**BT_0408 (YtxH domain-containing protein), Bacteroides thetaiotaomicron [Q8AAQ6]**

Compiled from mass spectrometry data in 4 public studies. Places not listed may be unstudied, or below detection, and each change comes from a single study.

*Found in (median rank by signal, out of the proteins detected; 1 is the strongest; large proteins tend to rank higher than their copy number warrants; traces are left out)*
* cultured cells | rank 270 of 1900 (3 studies, 150 to 400)

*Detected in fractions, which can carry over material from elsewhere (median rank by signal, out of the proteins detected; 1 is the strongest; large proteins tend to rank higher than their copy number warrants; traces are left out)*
* cultured cells, membranes | rank 750 of 3200 (1 study)

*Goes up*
* egg-white protein vs glucose as sole carbon source [Bacteroides thetaiotaomicron VPI-5482 cultures in minimal medium]: 4× (n=3)
* mucin vs glucose as sole carbon source [Bacteroides thetaiotaomicron VPI-5482 cultures in minimal medium]: 3.2× (n=3)
* soy protein vs glucose as sole carbon source [Bacteroides thetaiotaomicron VPI-5482 cultures in minimal medium]: 3× (n=3)
* BT1221 (G6PDH) deletion vs wild type [whole cells of Bacteroides thetaiotaomicron VPI-5482]: 2.4× (n=6)
* rokA (glucokinase) deletion vs wild type [whole cells of Bacteroides thetaiotaomicron VPI-5482]: 2.3× (n=5)
* rokA deletion in ppGpp0 background vs ppGpp0 alone [whole cells of Bacteroides thetaiotaomicron VPI-5482]: 4.2× (n=6)